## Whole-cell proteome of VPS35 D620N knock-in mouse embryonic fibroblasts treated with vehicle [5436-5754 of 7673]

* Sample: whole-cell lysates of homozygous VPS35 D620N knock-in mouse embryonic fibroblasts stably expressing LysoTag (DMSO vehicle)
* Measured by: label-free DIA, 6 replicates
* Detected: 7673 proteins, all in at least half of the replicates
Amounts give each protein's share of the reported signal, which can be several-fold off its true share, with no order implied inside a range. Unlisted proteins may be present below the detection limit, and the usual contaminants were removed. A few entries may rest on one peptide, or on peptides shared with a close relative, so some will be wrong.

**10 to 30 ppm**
Gene name,Name
Aasdh,Beta-alanine-activating enzyme
Aasdhppt,L-aminoadipate-semialdehyde dehydrogenase-phosphopantetheinyl transferase
Abca3,Phospholipid-transporting ATPase ABCA3
Abcc4,ATP-binding cassette sub-family C member 4
Abcd4,Lysosomal cobalamin transporter ABCD4
Abhd4,(Lyso)-N-acylphosphatidylethanolamine lipase
Abitram,Protein Abitram
Acad10,Acyl-CoA dehydrogenase family member 10
Acyp1,Acylphosphatase-1
Agap1,"Arf-GAP with GTPase, ANK repeat and PH domain-containing protein 1"
Akap12,A-kinase anchor protein 12
Amotl1,Angiomotin-like protein 1
Ank2,Ankyrin-2
Ankrd13a,Ankyrin repeat domain-containing protein 13A
Ankrd52,Serine/threonine-protein phosphatase 6 regulatory ankyrin repeat subunit C
Apaf1,Apoptotic protease-activating factor 1
Apex2,DNA-(apurinic or apyrimidinic site) endonuclease 2
Arhgap22,Rho GTPase-activating protein 22
Arhgap31,Rho GTPase-activating protein 31
Armt1,Damage-control phosphatase ARMT1
Arnt,Aryl hydrocarbon receptor nuclear translocator
Asb6,Ankyrin repeat and SOCS box protein 6
Asf1b,Histone chaperone ASF1B
Atf7,Cyclic AMP-dependent transcription factor ATF-7
Atg4b,Cysteine protease ATG4B
Atp11b,Phospholipid-transporting ATPase IF
Bcl10,B-cell lymphoma/leukemia 10
Blzf1,Golgin-45
Brap,BRCA1-associated protein
Ccdc43,Coiled-coil domain-containing protein 43
Ccdc59,Thyroid transcription factor 1-associated protein 26
Ccdc97,Coiled-coil domain-containing protein 97
Cdc34,Ubiquitin-conjugating enzyme E2 R1
Cdc6,Cell division control protein 6 homolog
Cdk8,Cyclin-dependent kinase 8
Cdr2,Cerebellar degeneration-related protein 2
Cenpc,Centromere protein C
Cog7,Conserved oligomeric Golgi complex subunit 7
Cotl1,Coactosin-like protein
Csnk1g3,Casein kinase I isoform gamma-3
Cyba,Cytochrome b-245 light chain
Dcp2,m7GpppN-mRNA hydrolase
Dhx57,Putative ATP-dependent RNA helicase DHX57
Dicer1,Endoribonuclease Dicer
Dmac2l,"ATP synthase subunit s, mitochondrial"
Dnajc17,DnaJ homolog subfamily C member 17
Dnajc5,DnaJ homolog subfamily C member 5
Dock6,Dedicator of cytokinesis protein 6
Drosha,Ribonuclease 3
Dstyk,Dual serine/threonine and tyrosine protein kinase
Ebf3,Transcription factor COE3
Edil3,EGF-like repeat and discoidin I-like domain-containing protein 3
Efcab14,EF-hand calcium-binding domain-containing protein 14
Eif2ak3,Eukaryotic translation initiation factor 2-alpha kinase 3
Elf1,ETS-related transcription factor Elf-1
Elf2,ETS-related transcription factor Elf-2
Elovl6,Very long chain fatty acid elongase 6
Elp5,Elongator complex protein 5
Eml3,Echinoderm microtubule-associated protein-like 3
Erf,ETS domain-containing transcription factor ERF
Esco2,N-acetyltransferase ESCO2
Espl1,Separin
Extl3,Exostosin-like 3
Eya3,Protein phosphatase EYA3
Eya4,Protein phosphatase EYA4
F8a1,40-kDa huntingtin-associated protein
Fam114a2,Protein FAM114A2
Fas,Tumor necrosis factor receptor superfamily member 6
Fbxl6,F-box/LRR-repeat protein 6
Fer,Tyrosine-protein kinase Fer
Fignl1,Fidgetin-like protein 1
Fntb,Protein farnesyltransferase subunit beta
Gata6,Transcription factor GATA-6
Ghdc,GH3 domain-containing protein
Gins1,DNA replication complex GINS protein PSF1
Glmn,Glomulin
Gmcl1,Germ cell-less protein-like 1
Gorab,RAB6-interacting golgin
Gpn3,GPN-loop GTPase 3
Gprasp3,G protein-coupled receptor associated sorting protein 3
Grpel2,"GrpE protein homolog 2, mitochondrial"
Gtf2e1,General transcription factor IIE subunit 1
Gtpbp10,GTP-binding protein 10
H2bc26/H2bu2,Histone H2B type 3-B
Heatr5b,HEAT repeat-containing protein 5B
Heatr6,HEAT repeat-containing protein 6
Hebp1,Heme-binding protein 1
Herpud1,Homocysteine-responsive endoplasmic reticulum-resident ubiquitin-like domain member 1 protein
Hgh1,Protein HGH1 homolog
Hyal2,Hyaluronidase-2
Iap,IgE-binding protein
Ift25,Intraflagellar transport protein 25 homolog
Ift56,Intraflagellar transport protein 56
Ing3,Inhibitor of growth protein 3
Ino80,Chromatin-remodeling ATPase INO80
Inpp5b,"Type II inositol 1,4,5-trisphosphate 5-phosphatase"
Inpp5k,Inositol polyphosphate 5-phosphatase K
Insr,Insulin receptor
Itprid2,Protein ITPRID2
Kdm4b,Lysine-specific demethylase 4B
Kdm6a,Lysine-specific demethylase 6A
Kiaa1549,UPF0606 protein KIAA1549
Kif14,Kinesin-like protein KIF14
Kifc3,Kinesin-like protein KIFC3
Kptn,KICSTOR complex protein kaptin
Krt19,"Keratin, type I cytoskeletal 19"
Lamtor5,Ragulator complex protein LAMTOR5
Limd2,LIM domain-containing protein 2
Lrig1,Leucine-rich repeats and immunoglobulin-like domains protein 1
Lrrk1,Leucine-rich repeat serine/threonine-protein kinase 1
Mad2l1bp,MAD2L1-binding protein
Man2c1,Alpha-mannosidase 2C1
Map3k3,Mitogen-activated protein kinase kinase kinase 3
Mapkapk2,MAP kinase-activated protein kinase 2
Mbnl1,Muscleblind-like protein 1
Med30,Mediator of RNA polymerase II transcription subunit 30
Mef2d,Myocyte-specific enhancer factor 2D
Metap1d,"Methionine aminopeptidase 1D, mitochondrial"
Mettl14,N(6)-adenosine-methyltransferase non-catalytic subunit METTL14
Mfsd8,Major facilitator superfamily domain-containing protein 8
Mga,MAX gene-associated protein
Mms22l,Protein MMS22-like
Mpv17l2,Mpv17-like protein 2
Mrs2,"Magnesium transporter MRS2 homolog, mitochondrial"
Mrtfa,Myocardin-related transcription factor A
Mtcl2,Microtubule cross-linking factor 2
Mtco1,Cytochrome c oxidase subunit 1
Mtmr1,Phosphatidylinositol-3-phosphate phosphatase MTMR1
Myo6,Unconventional myosin-VI
Naa11,N-alpha-acetyltransferase 11
Nbr1,Next to BRCA1 gene 1 protein
Nectin3,Nectin-3
Nkiras2,NF-kappa-B inhibitor-interacting Ras-like protein 2
Nr2c2,Nuclear receptor subfamily 2 group C member 2
Nr2f6,Nuclear receptor subfamily 2 group F member 6
Nucks1,Nuclear ubiquitous casein and cyclin-dependent kinase substrate 1
Nusap1,Nucleolar and spindle-associated protein 1
Oma1,"Metalloendopeptidase OMA1, mitochondrial"
Ophn1,Oligophrenin-1
Orc3,Origin recognition complex subunit 3
Ovca2,Esterase OVCA2
Paxip1,PAX-interacting protein 1
Pcif1,mRNA (2'-O-methyladenosine-N(6)-)-methyltransferase
Pdgfra,Platelet-derived growth factor receptor alpha
Pdrg1,p53 and DNA damage-regulated protein 1
Pex12,Peroxisome assembly protein 12
Pfn3,Profilin-3
Pias4,E3 SUMO-protein ligase PIAS4
Pik3r1,Phosphatidylinositol 3-kinase regulatory subunit alpha
Pimreg,Protein PIMREG
Pithd1,PITH domain-containing protein 1
Pla2g7,Platelet-activating factor acetylhydrolase
Plekhb2,Pleckstrin homology domain-containing family B member 2
Plekhg3,Pleckstrin homology domain-containing family G member 3
Plekhm2,Pleckstrin homology domain-containing family M member 2
Pm20d1,N-fatty-acyl-amino acid synthase/hydrolase PM20D1
Polr3e,DNA-directed RNA polymerase III subunit RPC5
Pop7,Ribonuclease P protein subunit p20
Ppm1f,Protein phosphatase 1F
Ppp1r21,Protein phosphatase 1 regulatory subunit 21
Prkrip1,PRKR-interacting protein 1
Ptprg,Receptor-type tyrosine-protein phosphatase gamma
Pus10,tRNA pseudouridine synthase Pus10
Q3U6N9,UPF0488 protein C8orf33 homolog
Q8C5K5,Uncharacterized protein CXorf38 homolog
Q8VE95,UPF0598 protein C8orf82 homolog
Rad51ap1,RAD51-associated protein 1
Reep6,Receptor expression-enhancing protein 6
Retreg2,Reticulophagy regulator 2
Rfk,Riboflavin kinase
Rft1,Man(5)GlcNAc(2)-PP-dolichol translocation protein RFT1
Ripor2,Rho family-interacting cell polarization regulator 2
Rnaseh1,Ribonuclease H1
Rtn4ip1,"NAD(P)H oxidoreductase RTN4IP1, mitochondrial"
Runx3,Runt-related transcription factor 3
Rybp,RING1 and YY1-binding protein
S1pr2,Sphingosine 1-phosphate receptor 2
Sac3d1,SAC3 domain-containing protein 1
Selenos,Selenoprotein S
Sema3f,Semaphorin-3F
Serpinb8,Serpin B8
Sestd1,SEC14 domain and spectrin repeat-containing protein 1
Sgms1,Phosphatidylcholine:ceramide cholinephosphotransferase 1
Sh2b1,SH2B adapter protein 1
Sh3kbp1,SH3 domain-containing kinase-binding protein 1
Shisa4,Protein shisa-4
Sirt5,"NAD-dependent protein deacylase sirtuin-5, mitochondrial"
Slc25a25,Mitochondrial adenyl nucleotide antiporter SLC25A25
Slc38a1,Sodium-coupled neutral amino acid symporter 1
Slc4a2,Anion exchange protein 2
Smg7,Nonsense-mediated mRNA decay factor SMG7
Speg,Striated muscle-specific serine/threonine-protein kinase
Sra1,Steroid receptor RNA activator 1
Srek1ip1,Protein SREK1IP1
St7,Suppressor of tumorigenicity 7 protein
Steap2,Metalloreductase STEAP2
Stk16,Serine/threonine-protein kinase 16
Sufu,Suppressor of fused homolog
Sugp2,SURP and G-patch domain-containing protein 2
Tada3,Transcriptional adapter 3
Taf3,Transcription initiation factor TFIID subunit 3
Taf5,Transcription initiation factor TFIID subunit 5
Taf8,Transcription initiation factor TFIID subunit 8
Tap2,Antigen peptide transporter 2
Tarbp2,RISC-loading complex subunit TARBP2
Tasp1,Threonine aspartase 1
Tm2d3,TM2 domain-containing protein 3
Tmem143,Transmembrane protein 143
Tmem237,Transmembrane protein 237
Tmem260,Protein O-mannosyl-transferase TMEM260
Tmem45a,Transmembrane protein 45A
Tmtc4,Protein O-mannosyl-transferase TMTC4
Tnk2,Activated CDC42 kinase 1
Tomm40l,Mitochondrial import receptor subunit TOM40B
Tprn,Taperin
Traf7,E3 ubiquitin-protein ligase TRAF7
Trim21,E3 ubiquitin-protein ligase TRIM21
Trim27,Zinc finger protein RFP
Trpm7,Transient receptor potential cation channel subfamily M member 7
Tspan7,Tetraspanin-7
Tspyl1,Testis-specific Y-encoded-like protein 1
Ttc9c,Tetratricopeptide repeat protein 9C
Tubal3,Tubulin alpha chain-like 3
Tubgcp6,Gamma-tubulin complex component 6
Txndc16,Thioredoxin domain-containing protein 16
Txnrd3,Thioredoxin reductase 3
Ube2f,NEDD8-conjugating enzyme UBE2F
Uimc1,BRCA1-A complex subunit RAP80
Uprt,Uracil phosphoribosyltransferase homolog
Usf2,Upstream stimulatory factor 2
Usp25,Ubiquitin carboxyl-terminal hydrolase 25
Vps8,Vacuolar protein sorting-associated protein 8 homolog
Washc3,WASH complex subunit 3
Wdfy3,WD repeat and FYVE domain-containing protein 3
Wdr37,WD repeat-containing protein 37
Xpo6,Exportin-6
Yipf6,Protein YIPF6
Zdhhc16,Palmitoyltransferase ZDHHC16
Zdhhc6,Palmitoyltransferase ZDHHC6
Zfand2b,AN1-type zinc finger protein 2B
Zfand3,AN1-type zinc finger protein 3
Zmat2,Zinc finger matrin-type protein 2
Znf385a,Zinc finger protein 385A
Znrd2,Protein ZNRD2
Zrsr2,U2 small nuclear ribonucleoprotein auxiliary factor 35 kDa subunit-related protein 2

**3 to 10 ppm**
Gene name,Protein name
Abr,Active breakpoint cluster region-related protein
Acap2,"Arf-GAP with coiled-coil, ANK repeat and PH domain-containing protein 2"
Acbd6,Acyl-CoA-binding domain-containing protein 6
Adi1,Acireductone dioxygenase
Ahcyl2,Putative adenosylhomocysteinase 3
Akap8l,A-kinase anchor protein 8-like
Ankmy2,Ankyrin repeat and MYND domain-containing protein 2
Ankrd27,Ankyrin repeat domain-containing protein 27
Arhgap23,Rho GTPase-activating protein 23
Arid4a,AT-rich interactive domain-containing protein 4A
Arrb2,Beta-arrestin-2
Asah2,Neutral ceramidase
B4galt7,"Beta-1,4-galactosyltransferase 7"
Bnip3l,BCL2/adenovirus E1B 19 kDa protein-interacting protein 3-like
Cbx6,Chromobox protein homolog 6
Ccnb2,G2/mitotic-specific cyclin-B2
Ccz1,Vacuolar fusion protein CCZ1 homolog
Chd2,Chromodomain-helicase-DNA-binding protein 2
Chm,Rab proteins geranylgeranyltransferase component A 1
Cln8,Protein CLN8
Cmc2,COX assembly mitochondrial protein 2 homolog
Crls1,Cardiolipin synthase (CMP-forming)
Ddhd2,Triacylglycerol hydrolase DDHD2
Eif2ak4,eIF-2-alpha kinase GCN2
Fhdc1,FH2 domain-containing protein 1
Fmn1,Formin-1
Focad,Focadhesin
Foxc1,Forkhead box protein C1
Fxn,"Frataxin, mitochondrial"
Gatad1,GATA zinc finger domain-containing protein 1
Gng5,Guanine nucleotide-binding protein G(I)/G(S)/G(O) subunit gamma-5
Hpdl,4-hydroxyphenylpyruvate dioxygenase-like protein
Jade1,Protein Jade-1
Jmy,Junction-mediating and -regulatory protein
L3mbtl3,Lethal(3)malignant brain tumor-like protein 3
Matn2,Matrilin-2
Mcrs1,Microspherule protein 1
Mtrf1,"Peptide chain release factor 1, mitochondrial"
Naf1,H/ACA ribonucleoprotein complex non-core subunit NAF1
Nfx1,Transcriptional repressor NF-X1
Nova1,RNA-binding protein Nova-1
Npr3,Atrial natriuretic peptide receptor 3
Pcdh18,Protocadherin 18
Pcdh19,Protocadherin-19
Pcdhb14,Protocadherin beta-14
Pdss1,All trans-polyprenyl-diphosphate synthase PDSS1
Ppip5k2,Inositol hexakisphosphate and diphosphoinositol-pentakisphosphate kinase 2
Pter,N-acetyltaurine hydrolase
Relb,Transcription factor RelB
Rmc1,Regulator of MON1-CCZ1 complex
Selenok,Selenoprotein K
Siae,Sialate O-acetylesterase
Slc9a8,Sodium/hydrogen exchanger 8
Smap1,Stromal membrane-associated protein 1
Supt7l,STAGA complex 65 subunit gamma
Syndig1,Synapse differentiation-inducing gene protein 1
Tdp2,Tyrosyl-DNA phosphodiesterase 2
Tgfbr3,Transforming growth factor beta receptor type 3
Tlk2,Serine/threonine-protein kinase tousled-like 2
Tmem9b,Transmembrane protein 9B
Tnrc6b,Trinucleotide repeat-containing gene 6B protein
Trmt11,tRNA (guanine(10)-N(2))-methyltransferase TRMT11
Trub2,"Pseudouridylate synthase TRUB2, mitochondrial"
Ubac1,Ubiquitin-associated domain-containing protein 1
Usp38,Ubiquitin carboxyl-terminal hydrolase 38
Vamp5,Vesicle-associated membrane protein 5
Wdr19,WD repeat-containing protein 19
Wdr41,WD repeat-containing protein 41
Wdr90,WD repeat-containing protein 90
Zbed6,Zinc finger BED domain-containing protein 6
Zfhx3,Zinc finger homeobox protein 3
Zfyve27,Protrudin
Znf219,Zinc finger protein 219
Znf800,Zinc finger protein 800